== Arabidopsis thaliana At4g23500 (Pectin lyase-like superfamily protein) ==

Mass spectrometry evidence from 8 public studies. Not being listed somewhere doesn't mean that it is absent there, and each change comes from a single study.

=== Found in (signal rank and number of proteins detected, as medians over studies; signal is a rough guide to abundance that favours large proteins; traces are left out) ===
- seed [#1700 of 7800 (1 study)]
- seedling [#2800 of 5700 (4 studies, 1400 to 4200)]
- whole plant [#3600 of 7500 (2 studies, 3100 to 4100)]

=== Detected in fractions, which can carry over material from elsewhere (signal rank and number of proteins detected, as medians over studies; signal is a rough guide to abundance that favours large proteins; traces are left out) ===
- seed, polysomes [#1000 of 5300 (1 study)]
- seed, monosomes [#1400 of 6300 (1 study)]